brcc3 (Lys-63-specific deubiquitinase BRCC36), Xenopus laevis

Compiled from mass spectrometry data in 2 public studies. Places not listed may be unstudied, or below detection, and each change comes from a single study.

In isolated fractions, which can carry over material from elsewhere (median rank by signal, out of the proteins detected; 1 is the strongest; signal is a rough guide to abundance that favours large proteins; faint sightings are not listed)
- egg extract, chromatin  no. 250 of 1100 (1 study)

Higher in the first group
- UV-C (2000 J/m2) treated vs untreated sperm chromatin, both in mock-depleted extract [chromatin-bound proteins from sperm chromatin incubated in Xenopus laevis egg extract]: quantified only in UV mock (n=4)
- Polk depletion vs mock depletion, on UV-C treated sperm chromatin [chromatin-bound proteins from sperm chromatin incubated in Xenopus laevis egg extract]: 4.3x (n=4)
- Rev1 depletion vs mock depletion, on UV-C treated sperm chromatin [chromatin-bound proteins from sperm chromatin incubated in Xenopus laevis egg extract]: 1.8x (n=4)